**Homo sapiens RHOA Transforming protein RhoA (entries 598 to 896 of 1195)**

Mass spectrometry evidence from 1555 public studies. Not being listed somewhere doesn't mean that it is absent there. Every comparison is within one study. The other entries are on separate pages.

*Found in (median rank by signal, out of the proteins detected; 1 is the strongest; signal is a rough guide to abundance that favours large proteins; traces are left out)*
• BxPC-3 cells: rank 770 of 3300 (3 studies, 220 to 880)
• Caco-2 cells (Homo sapiens with Severe acute respiratory syndrome coronavirus 2): rank 950 of 5100 (4 studies, 550 to 2100)
• pancreatic duct-like organoids: rank 960 of 5200 (2 studies, 580 to 1300)
• myocardium: rank 710 of 2800 (1 study)
• lymphoblastoid cells: rank 810 of 3600 (2 studies, 560 to 1100)
• 1411H cells: rank 610 of 2100 (1 study)
• Calu-3 cells (Homo sapiens with Severe acute respiratory syndrome coronavirus 2): rank 1200 of 7400 (4 studies, 370 to 3800)
• aortic smooth muscle cells: rank 980 of 5300 (1 study)
• breast cell lines: rank 650 of 2300 (1 study)
• iPSC-derived endothelial cells: rank 1100 of 6700 (1 study)
• hematopoietic stem cells: rank 800 of 3500 (1 study)
• Patu-T cells: rank 710 of 2800 (1 study)
• cortical organoids: rank 950 of 4800 (5 studies, 480 to 1400)
• PC-3 cells: rank 990 of 5200 (9 studies, middle half 390 to 1200)
• RCC4 cells: rank 1100 of 6300 (1 study)
• AMO-1 cells: rank 860 of 3900 (2 studies, 520 to 1200)
• A549-hACE2 cells: rank 1100 of 6700 (1 study)
• H1688 cells: rank 640 of 2200 (1 study)
• ES-2 cells: rank 960 of 4800 (1 study)
• A549-hACE2 cells (Homo sapiens with Severe acute respiratory syndrome coronavirus 2): rank 1100 of 6700 (1 study)
• left atrial appendage: rank 650 of 2200 (1 study)
• SNU-387 cells: rank 1100 of 6300 (2 studies, 120 to 2100)
• cancer cell lines: rank 1200 of 6900 (2 studies, 650 to 1700)
• NCI-H1568 cells: rank 1200 of 7200 (1 study)
• TIG-3 cells: rank 1200 of 6700 (1 study)
• ChiPS4 cells: rank 880 of 3900 (1 study)
• GSC456 glioblastoma stem cells: rank 1200 of 7000 (1 study)
• 293T cells (Homo sapiens with Severe acute respiratory syndrome coronavirus 2): rank 1200 of 7600 (1 study)
• myoblasts (Homo sapiens with Zika virus): rank 820 of 3300 (1 study)
• follicular fluid: rank 450 of 980 (1 study)
• osteoblasts: rank 1200 of 7100 (1 study)
• UPMM3 cells: rank 820 of 3200 (1 study)
• olfactory neuroepithelial cells: rank 790 of 2900 (1 study)
• H4 cells: rank 1000 of 5100 (1 study)
• Huh7 cells (Homo sapiens with Severe acute respiratory syndrome coronavirus 2): rank 1100 of 5900 (2 studies, 810 to 1400)
• occipital artery: rank 950 of 4200 (1 study)
• adrenal gland: rank 1200 of 6300 (3 studies, 580 to 2800)
• SKOV3-IP1 cells: rank 1200 of 6300 (1 study)
• seminal vesicle: rank 640 of 1800 (1 study)
• KGN cells: rank 950 of 4100 (3 studies, 380 to 1600)
• HGEK-16 gingival keratinocytes (Homo sapiens with Aggregatibacter aphrophilus): rank 860 of 3300 (1 study)
• Huh7 cells (Homo sapiens with SARS coronavirus): rank 1200 of 6500 (1 study)
• WM-266-4 cells: rank 740 of 2500 (1 study)
• inner annulus fibrosus: rank 470 of 970 (1 study)
• CHP-212 cells: rank 660 of 1900 (1 study)
• HCA2 fibroblasts: rank 670 of 2000 (1 study)
• RH36 cells: rank 980 of 4300 (1 study)
• HGEK-16 gingival keratinocytes (Homo sapiens with Aggregatibacter actinomycetemcomitans): rank 870 of 3300 (1 study)
• OE19 cells: rank 860 of 3200 (1 study)
• gingiva: rank 580 of 1400 (1 study)
• mammary epithelial and breast cancer cell lines: rank 1000 of 4300 (1 study)
• gingival epithelial cells: rank 520 of 1100 (1 study)
• Calu-3 cells: rank 1300 of 7400 (2 studies, 1300 to 1400)
• GAMG cells: rank 1300 of 7000 (2 studies, 410 to 2200)
• vertebral bone marrow: rank 430 of 760 (1 study)
• blood plasma: rank 530 of 1100 (2 studies, 490 to 580)
• SW1710 cells: rank 800 of 2500 (1 study)
• dermis: rank 680 of 1800 (2 studies, 210 to 1100)
• inner limiting membrane: rank 420 of 670 (1 study)
• nasal mucosa: rank 800 of 2400 (2 studies, 340 to 1200)
• A2780 cells: rank 1300 of 6100 (4 studies, 750 to 2300)
• BT-549 cells: rank 1200 of 5900 (4 studies, 250 to 3300)
• A673 cells: rank 1200 of 5900 (2 studies, 600 to 1900)
• HGEK-16 gingival keratinocytes (Homo sapiens with Aggregatibacter aphrophilus with Aggregatibacter actinomycetemcomitans): rank 940 of 3300 (1 study)
• placenta barrier model: rank 1400 of 7000 (1 study)
• neuroepithelial stem cells: rank 940 of 3200 (1 study)
• PEO1 cells: rank 1300 of 6300 (1 study)
• hCMEC/D3 cells: rank 1200 of 5500 (2 studies, 310 to 2100)
• iPSC-derived cortical neurons: rank 1200 of 5500 (2 studies)
• hepatocytes: rank 1100 of 4100 (7 studies, 580 to 1800)
• low-grade serous ovarian cancer cells: rank 970 of 3400 (1 study)
• bronchial epithelial cells: rank 1100 of 4600 (2 studies, 720 to 1500)
• MDA-MB-415 cells: rank 1100 of 4000 (1 study)
• skeletal muscle: rank 780 of 2100 (16 studies, middle half 590 to 1000)
• NIH:OVCAR-3 cells: rank 1200 of 4900 (1 study)
• amygdala: rank 700 of 1700 (1 study)
• bile: rank 760 of 2000 (2 studies, 440 to 1100)
• BT12 cells: rank 820 of 2400 (1 study)
• NCI-H1975 cells: rank 930 of 3000 (1 study)
• ventricular zone: rank 870 of 2600 (1 study)
• left atrium: rank 1200 of 5300 (1 study)
• testicular peritubular cells: rank 870 of 2600 (2 studies, 350 to 1400)
• intervertebral disc (Homo sapiens with Mycobacterium tuberculosis): rank 640 of 1400 (1 study)
• AC16 cells (Homo sapiens with Severe acute respiratory syndrome coronavirus 2): rank 1200 of 4400 (1 study)
• VM-Cub-1 cells: rank 860 of 2400 (1 study)
• UPMM2 cells: rank 960 of 3000 (1 study)
• hepatocyte-like cells: rank 1000 of 3300 (1 study)
• SW480 and SW620 cells: rank 1100 of 3700 (1 study)
• NB1 cells: rank 1600 of 8300 (2 studies, 420 to 2800)
• urothelial cells (Homo sapiens with BK polyomavirus): rank 1500 of 7500 (1 study)
• medulloblastoma: rank 1600 of 7700 (2 studies, 1200 to 1900)
• proximal colon: rank 700 of 1600 (1 study)
• distal colon: rank 710 of 1600 (1 study)
• skin tumor: rank 1500 of 6500 (1 study)
• amniotic fluid cells: rank 850 of 2200 (2 studies, 480 to 1200)
• RT-112 cells: rank 920 of 2600 (1 study)
• temporal artery: rank 1200 of 4200 (1 study)
• LM2 cells: rank 1600 of 7400 (1 study)
• skeletal muscle fibers: rank 820 of 2000 (6 studies, 640 to 1100)
• low-grade serous ovarian carcinoma cell lines: rank 1400 of 5500 (1 study)
• brain microvascular endothelial cells: rank 1500 of 6300 (2 studies, 250 to 2700)
• myospheres: rank 940 of 2500 (1 study)
• hepatic progenitor cells: rank 1100 of 3400 (1 study)
• carotid atherosclerotic plaque: rank 1000 of 3000 (2 studies, 600 to 1500)
• urine: rank 880 of 2100 (6 studies, 340 to 1400)
• NP/inner annulus fibrosus: rank 600 of 990 (1 study)
• urothelial cells: rank 1700 of 7500 (1 study)
• KURAMOCHI cells: rank 1400 of 5100 (1 study)
• pleura: rank 1400 of 5500 (1 study)
• HBLAK cells: rank 960 of 2400 (1 study)
• HFFF-TERT fibroblasts: rank 1600 of 6900 (2 studies, 500 to 2800)
• intervertebral disc: rank 740 of 1400 (1 study)
• tubulointerstitium: rank 710 of 1300 (1 study)
• trigeminal ganglion: rank 950 of 2300 (1 study)
• Flp-In 293 cells: rank 1700 of 7700 (1 study)
• terminal ileum: rank 780 of 1500 (1 study)
• SCC13 cells: rank 1300 of 4400 (1 study)
• HGEK-16 gingival keratinocytes: rank 1100 of 3100 (1 study)
• chorionic villi: rank 790 of 1500 (1 study)
• SGBS preadipocytes: rank 1000 of 2600 (1 study)
• monocytes (Homo sapiens with Zika virus): rank 1100 of 2800 (1 study)
• SiHa cells: rank 780 of 1400 (1 study)
• H292 cells: rank 850 of 1700 (1 study)
• left ventricle: rank 1500 of 5000 (5 studies, 720 to 2000)
• HFFF-TERT fibroblasts (Homo sapiens with Vaccinia virus): rank 1700 of 6900 (2 studies, 540 to 2900)
• HEK293T cells (Homo sapiens with Severe acute respiratory syndrome coronavirus 2): rank 1500 of 5200 (1 study)
• stem cell-derived cardiomyocyte aggregates: rank 1300 of 4000 (1 study)
• endothelial cells: rank 1400 of 4300 (1 study)
• colon organoids: rank 1200 of 3300 (3 studies, 560 to 1400)
• Hs 578T cells: rank 1600 of 5800 (1 study)
• DU145 cells: rank 1700 of 6200 (2 studies, 320 to 3000)
• NCM460 cells: rank 770 of 1300 (1 study)
• IGROV1 cells: rank 1500 of 5200 (1 study)
• vertebra: rank 1600 of 5700 (1 study)
• differentiated neurons: rank 1200 of 3200 (1 study)
• iPSC-derived cardioids: rank 1500 of 4600 (1 study)
• Flp-In T-REx 293 cells: rank 2000 of 8300 (1 study)
• exocrine pancreas parenchyma: rank 1100 of 2500 (1 study)
• medulloblastoma tumor: rank 2000 of 8300 (1 study)
• renal proximal tubular epithelial cells (Homo sapiens with BK polyomavirus): rank 1900 of 7500 (1 study)
• urothelial tumoroids: rank 1400 of 3800 (1 study)
• hTERT RPE-1 cells: rank 1900 of 7800 (2 studies, 390 to 3500)
• renal proximal tubular epithelial cells: rank 1900 of 7500 (1 study)
• HFF-1 cells (Homo sapiens with Human betaherpesvirus 5): rank 1600 of 5100 (1 study)
• liver spheroids: rank 850 of 1500 (1 study)
• AGS cells: rank 1600 of 5300 (3 studies, 670 to 1800)
• decidua: rank 970 of 1900 (1 study)
• heart: rank 1200 of 2800 (5 studies, 440 to 1700)
• telencephalic organoids: rank 1700 of 5900 (1 study)
• jejunal mucosa: rank 1800 of 6400 (1 study)
• UMRC-2 cells: rank 1100 of 2400 (1 study)
• H1944 cells: rank 1200 of 2700 (1 study)
• OVSAHO cells: rank 1600 of 5000 (1 study)
• trophectoderm stem cells: rank 1300 of 3000 (1 study)
• type 2 skeletal muscle fibers: rank 1000 of 1900 (1 study)
• stem cell-derived cerebral organoids: rank 1700 of 5600 (1 study)
• iPSC-derived podocytes: rank 1400 of 3400 (1 study)
• A-498 cells: rank 1700 of 5300 (2 studies, 340 to 3100)
• hepatocyte spheroids: rank 1300 of 3200 (3 studies, 810 to 1900)
• kidney tubules: rank 1600 of 5000 (1 study)
• H226 cells: rank 1300 of 3100 (1 study)
• PNT1A cells: rank 1700 of 5300 (1 study)
• HLE-B3 cells: rank 1600 of 4600 (1 study)
• HepAD38 cells: rank 1600 of 4400 (1 study)
• naive pluripotent stem cells: rank 1600 of 4300 (1 study)
• A431 cells: rank 1600 of 4400 (3 studies, 1500 to 4900)
• olfactory mucosa: rank 1400 of 3300 (1 study)
• MCF7-TR cells: rank 870 of 1300 (1 study)
• CaOV3 cells: rank 1700 of 5000 (1 study)
• urothelial tumor cells: rank 1500 of 3700 (1 study)
• liver microtissues: rank 900 of 1300 (1 study)
• heart left ventricle: rank 1600 of 4300 (4 studies, 1200 to 2900)
• NCI-H838 cells: rank 1400 of 3100 (1 study)
• OKF6/TERT1 cells: rank 1700 of 4100 (1 study)
• SCaBER cells: rank 1900 of 5400 (1 study)
• cortical plate: rank 1300 of 2600 (1 study)
• pancreatic stroma: rank 1200 of 2000 (1 study)
• HFFF-TERT fibroblasts (Homo sapiens with human cytomegalovirus): rank 2000 of 5800 (1 study)
• cervical squamous cell carcinoma cells: rank 2100 of 6300 (1 study)
• ACH-3P cells: rank 1400 of 2600 (1 study)
• kidney tubulointerstitium: rank 2200 of 6800 (1 study)
• SNU-C5 cells (Homo sapiens with Escherichia coli): rank 2600 of 9100 (1 study)
• tumor pericytes: rank 2100 of 5600 (1 study)
• SNU-C5 cells: rank 2500 of 8000 (1 study)
• 1BR3-hTERT cells: rank 2400 of 7400 (1 study)
• jejunal enterocytes: rank 2300 of 6200 (1 study)
• fibroblasts (Homo sapiens with human cytomegalovirus): rank 2400 of 6600 (1 study)
• rectal cancer: rank 1800 of 4000 (1 study)
• HFFF2 cells: rank 2400 of 6700 (1 study)
• synovial membrane: rank 2400 of 7000 (1 study)
• CHLA-266 cells: rank 1500 of 2700 (1 study)
• jejunal enteroids: rank 2400 of 6700 (1 study)
• NCI-H292 cells: rank 1300 of 2000 (1 study)
• ovarian clear cell carcinoma cells: rank 2300 of 6100 (1 study)
• iPSC-derived neural cells: rank 2800 of 8300 (1 study)
• H4 neuroglioma cells: rank 1800 of 3500 (1 study)
• skull: rank 2300 of 5100 (1 study)
• BT-20 cells: rank 2600 of 6000 (2 studies, 1000 to 4100)
• testis: rank 2500 of 5700 (1 study)
• HFFF2 cells (Homo sapiens with Human betaherpesvirus 5): rank 2800 of 6800 (1 study)
• dental pulp stem cells: rank 2200 of 4400 (1 study)
• proximal tubular epithelial cells: rank 2700 of 6400 (1 study)
• HFFF-TERT fibroblasts (Homo sapiens with Human betaherpesvirus 5): rank 2900 of 7000 (2 studies, 1400 to 4300)
• OMM2.3 cells: rank 2000 of 3300 (1 study)
• mammary xenograft tumor (Homo sapiens with Mus musculus): rank 3100 of 8100 (1 study)
• glioblastoma tumor: rank 2000 of 3100 (1 study)
• embryoid bodies: rank 3100 of 7200 (1 study)
• fibroblasts (Homo sapiens with Human betaherpesvirus 5): rank 3100 of 6900 (1 study)
• iPSC-derived cardiomyocyte differentiation culture: rank 2500 of 4400 (1 study)
• HaCaT cells (Homo sapiens with Human alphaherpesvirus 1): rank 3100 of 5800 (1 study)
• osteosarcoma cells: rank 3600 of 7100 (1 study)
• SNU-423 cells: rank 3500 of 6600 (1 study)
• giant cell tumor of bone cells: rank 3600 of 7000 (1 study)
• LNCaP AI cells: rank 3700 of 6700 (1 study)
• MDA-MB-231-LM2 cells: rank 3400 of 5600 (1 study)
• Huh7 cells (Homo sapiens with MERS coronavirus): rank 3900 of 6900 (1 study)
• mesangial cells: rank 3900 of 6800 (1 study)
• iPSC-derived neuronal cells: rank 4300 of 7600 (1 study)
• MCF7 and T47D cells: rank 4300 of 7400 (1 study)
• pelvis bone marrow: rank 3800 of 5500 (1 study)
• Hep3B2.1-7 cells: rank 4300 of 6600 (1 study)

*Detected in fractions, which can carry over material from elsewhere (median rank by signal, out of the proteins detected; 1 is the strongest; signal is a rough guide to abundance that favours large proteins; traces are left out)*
• ARPE-19 cells, late endosomes: rank 27 of 2400 (1 study)
• Expi293F cells, extracellular vesicles: rank 58 of 2900 (1 study)
• ARPE-19 cells, early endosomes: rank 55 of 2600 (1 study)
• ARPE-19 cells, extracellular vesicles: rank 48 of 1700 (1 study)
• LAPC-4 cells, extracellular vesicles: rank 110 of 5600 (1 study)
• regulatory T cells, extracellular vesicles: rank 44 of 840 (1 study)
• HUVEC, extracellular vesicles (Homo sapiens with Zika virus): rank 39 of 660 (1 study)
• SHEP21N cells, membranes: rank 88 of 3200 (1 study)
• C91/PL cells, virions (Homo sapiens with Human T-lymphotropic virus 1): rank 72 of 2100 (1 study)
• seminal plasma, extracellular vesicles: rank 77 of 2200 (1 study)
• engineered vascular tissue, soluble extract: rank 150 of 8100 (1 study)
• P493-6 cells, membranes: rank 90 of 2700 (1 study)
• BxPC-3 cells, extracellular vesicles: rank 110 of 3600 (2 studies, 49 to 170)
• lens, urea-insoluble fraction: rank 36 of 400 (1 study)
• CD4+ T cells, extracellular vesicles: rank 58 of 1000 (1 study)
• apoptotic bodies, extracellular vesicles: rank 96 of 2200 (1 study)
• iPSC-derived astrocytes, extracellular vesicles: rank 120 of 3600 (1 study)
• engineered vascular tissue, ECM-enriched extract (guanidine): rank 180 of 7800 (1 study)
• fibroblasts, mitochondria-enriched membranes: rank 120 of 3100 (1 study)
• BEAS-2B cells, cytoplasm: rank 130 of 3800 (1 study)
• neuroblastoma xenograft, plasma membrane: rank 140 of 4300 (1 study)
• iPSC-derived astrocytes, extracellular vesicles (Homo sapiens with JC polyomavirus): rank 140 of 3600 (1 study)
• MCF10A cells, extracellular vesicles: rank 76 of 1000 (3 studies, 54 to 110)
• induced pluripotent stem cells, mitochondria-enriched membranes: rank 140 of 3300 (1 study)
• A3.01 cells, extracellular vesicles: rank 69 of 770 (1 study)
• MOLM-14 cells, extracellular vesicles: rank 140 of 2800 (1 study)
• brain, extracellular vesicles: rank 130 of 2400 (2 studies, 80 to 180)
• natural killer cells, extracellular vesicles: rank 72 of 700 (1 study)
• BJ fibroblasts, protein aggregates: rank 100 of 1500 (1 study)
• K562 cells, mitochondria insoluble fraction: rank 140 of 2700 (1 study)
• SK-MEL-147 cells, extracellular vesicles: rank 62 of 500 (1 study)
• MDA-MB-231 cells, cytosol: rank 180 of 4200 (1 study)
• white matter, extracellular vesicles: rank 170 of 3500 (1 study)
• brain white matter, myelin: rank 200 of 4600 (1 study)
• iPSC-derived motor neurons, synaptosomes: rank 170 of 3300 (1 study)
• PLB-985 cells, extracellular vesicles (Homo sapiens with Aspergillus fumigatus): rank 120 of 1500 (1 study)
• PLB-985 cells, extracellular vesicles: rank 120 of 1500 (1 study)
• HEK293F cells, cytoplasm: rank 240 of 5700 (1 study)
• Caco-2 cells, membranes: rank 160 of 2600 (1 study)
• lung, soluble fraction: rank 150 of 2300 (1 study)
• MRC-5 cells, membranes: rank 170 of 2800 (1 study)
• HUVEC, extracellular matrix deposit: rank 140 of 1700 (1 study)
• NCCIT cells, membranes: rank 190 of 3400 (1 study)
• kidney organoids, cellular fraction: rank 220 of 4100 (1 study)
• brain microvascular endothelial cells, extracellular vesicles: rank 130 of 1500 (1 study)
• MDA-MB-231 cells, extracellular vesicles: rank 120 of 1200 (7 studies, 43 to 340)
• OMM2.5 cells, extracellular vesicles: rank 140 of 1600 (1 study)
• amniotic fluid, extracellular vesicles: rank 180 of 2600 (2 studies, 100 to 250)
• CD8+ T cells, extracellular vesicles: rank 84 of 580 (1 study)
• HEK293 cells, culture medium: rank 180 of 2500 (1 study)
• DOK cells, migrasomes: rank 180 of 2300 (1 study)
• breast adipose tissue, extracellular vesicles: rank 180 of 2300 (1 study)
• Jurkat cells, extracellular vesicles: rank 240 of 4100 (2 studies, 230 to 260)
• saliva, extracellular vesicles: rank 120 of 900 (2 studies, 92 to 140)
• AGS cells, extracellular vesicles (Homo sapiens with Helicobacter pylori): rank 150 of 1600 (1 study)
• AC16 cells, extracellular vesicles: rank 180 of 2000 (1 study)
• HCT116 cells, extracellular vesicles: rank 140 of 1200 (2 studies)
• neutrophils, cytosol: rank 86 of 450 (1 study)
• Ewing sarcoma xenograft tumors, plasma membrane (Homo sapiens with Mus musculus): rank 180 of 1800 (1 study)
• platelets, extracellular vesicles: rank 120 of 810 (1 study)
• trophectoderm stem cells, extracellular vesicles: rank 210 of 2300 (1 study)
• ascites, extracellular vesicles: rank 170 of 1500 (1 study)
• MHCCLM3 cells, extracellular vesicles: rank 170 of 1500 (1 study)
• urine, extracellular vesicles: rank 150 of 1100 (9 studies, middle half 140 to 160)
• MDA-MB-231 cells, membranes: rank 290 of 4300 (1 study)
• myoblasts, membranes: rank 240 of 3000 (1 study)
• cardiac progenitor cells, extracellular vesicles: rank 150 of 1100 (1 study)
• HEK293 cells, cytosol: rank 270 of 3500 (1 study)
• fetal cortex cerebroids, insoluble extracellular matrix fraction: rank 230 of 2500 (1 study)
• prefrontal cortex, large extracellular vesicles: rank 150 of 1100 (1 study)
• MDA-MB-231 cells, exosomes: rank 110 of 530 (1 study)
• MEG-01 cells, secretome: rank 230 of 2300 (1 study)
• Caco-2 cells, culture medium: rank 210 of 2000 (1 study)
• HEK293T cells, extracellular vesicles: rank 230 of 2300 (4 studies, 130 to 620)
• RL95-2 cells, extracellular vesicles: rank 180 of 1400 (1 study)
• brain microvascular endothelial cells, extracellular vesicles (Homo sapiens with Escherichia coli): rank 160 of 1200 (1 study)
• HEK293 cells, mitochondria: rank 280 of 3400 (5 studies, 110 to 650)
• HIPEC cells, extracellular vesicles: rank 240 of 2200 (1 study)